HSPA4 Heat shock 70 kDa protein 4 in Equus caballus

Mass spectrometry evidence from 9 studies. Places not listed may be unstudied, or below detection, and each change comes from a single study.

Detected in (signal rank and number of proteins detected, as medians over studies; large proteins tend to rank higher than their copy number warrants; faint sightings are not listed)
  myofibroblasts: #120 of 3200 (1 study)
  right ventricle: #490 of 4600 (1 study)
  left ventricle: #510 of 3600 (2 studies, 430 to 590)
  right atrium: #570 of 3900 (2 studies, 440 to 700)
  left atrium: #670 of 3100 (3 studies, 480 to 780)
  yolk sac fluid: #310 of 660 (1 study)
  endometrium: #570 of 2000 (1 study)
  superficial digital flexor tendon: #990 of 4600 (1 study)
  common digital extensor tendon: #990 of 3800 (1 study)
  deep digital flexor tendon: #1100 of 3900 (1 study)
  dental pulp: #540 of 880 (1 study)
  articular cartilage: #1000 of 3000 (1 study)